**ASCC1 (Activating signal cointegrator 1 complex subunit 1), Chlorocebus sabaeus**

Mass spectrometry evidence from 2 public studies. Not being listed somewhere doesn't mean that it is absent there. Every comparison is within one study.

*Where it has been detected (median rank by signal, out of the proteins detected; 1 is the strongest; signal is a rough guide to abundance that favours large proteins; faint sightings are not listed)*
- Vero E6 cells (Chlorocebus sabaeus with Severe acute respiratory syndrome coronavirus 2) [#3300 of 6100 (1 study)]
- Vero E6 cells [#3300 of 6100 (1 study)]
- COS-7 cells [#5500 of 7900 (1 study)]